**CHLRE_08g379950v5 (Fe2OG dioxygenase domain-containing protein) in Chlamydomonas reinhardtii**

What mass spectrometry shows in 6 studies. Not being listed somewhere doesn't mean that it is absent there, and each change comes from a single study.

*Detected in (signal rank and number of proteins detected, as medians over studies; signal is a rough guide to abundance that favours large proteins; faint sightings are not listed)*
- cultured cells | no. 2500 of 6200 (4 studies, 1400 to 3100)

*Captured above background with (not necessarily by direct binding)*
- anti-HA pull-downs from Chlamydomonas reinhardtii cells; HA-tagged uL5 pull-down (chloramphenicol) vs untagged control pull-down: 11× (n=3)
- anti-HA pull-downs of plastid ribosomes (uL5c-HA) from Chlamydomonas reinhardtii CC-1690 cells vs anti-HA pull-downs from Chlamydomonas reinhardtii CC-1690 cells without HA-tagged protein; uL5c-HA pull-down vs untagged control, both after 180 min at 40 °C: quantified only in L5-HA 180 min heat (n=3)